**FCHO2 FCH domain only 2 in Bos taurus**

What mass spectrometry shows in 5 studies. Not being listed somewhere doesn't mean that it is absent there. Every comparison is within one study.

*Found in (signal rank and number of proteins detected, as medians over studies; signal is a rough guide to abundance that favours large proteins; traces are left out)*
• kidney  rank 1900 of 5200 (1 study)
• myoblasts  rank 1900 of 4800 (1 study)
• MDBK cells  rank 1900 of 3100 (1 study)
• MDBK cells (Bos taurus with Caprine alphaherpesvirus 1)  rank 1900 of 3100 (1 study)
• submandibular gland  rank 1900 of 3100 (1 study)
• testis  rank 2800 of 4400 (1 study)